Title: Effect of deleting the SPOC domain on the DIDO3 interactome in human HEK293T cells

DIDO3 docks onto RNA polymerase II through its SPOC domain, which reads serine-2 phosphorylation on the polymerase C-terminal domain. Anti-FLAG pull-downs of 3xFLAG-DIDO3 lacking the SPOC domain (ΔSPOC) were compared with pull-downs of full-length 3xFLAG-DIDO3, both transiently overexpressed in HEK293T cells.

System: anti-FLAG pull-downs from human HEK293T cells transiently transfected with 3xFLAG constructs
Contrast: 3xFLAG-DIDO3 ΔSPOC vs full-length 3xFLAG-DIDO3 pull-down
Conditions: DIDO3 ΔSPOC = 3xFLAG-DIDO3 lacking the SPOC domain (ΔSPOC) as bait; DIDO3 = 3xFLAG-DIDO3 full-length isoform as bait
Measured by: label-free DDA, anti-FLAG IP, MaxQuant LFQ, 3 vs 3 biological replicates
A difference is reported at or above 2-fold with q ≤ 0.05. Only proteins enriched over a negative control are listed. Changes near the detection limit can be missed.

Of 824 proteins compared, none was higher and 12 lower in “DIDO3 ΔSPOC” than in “DIDO3”.

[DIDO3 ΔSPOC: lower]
POLR2A: 1000×, 2/2 agree; POLR2E: 17×, 3/3 agree; IWS1: 4.1×, 3/3 agree; SCAF11: 4×, 3/3 agree.

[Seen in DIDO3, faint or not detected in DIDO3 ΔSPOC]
SUPT5H: 3/3 replicates; POLR2C: 3/3 replicates; POLR2I: 3/3 replicates; POLR2H: 3/3 replicates; POLR2L: 3/3 replicates; POLR2D: 3/3 replicates; SUPT4H1: 3/3 replicates; POLR2G: 3/3 replicates.

Proteins lost on SPOC deletion are mostly core RNA polymerase II subunits, led by the largest subunit RPB1. The elongation factors SPT4, SPT5 and IWS1 and the CTD-associated SCAF11 are also lost. Chromatin partners such as histones are essentially unchanged.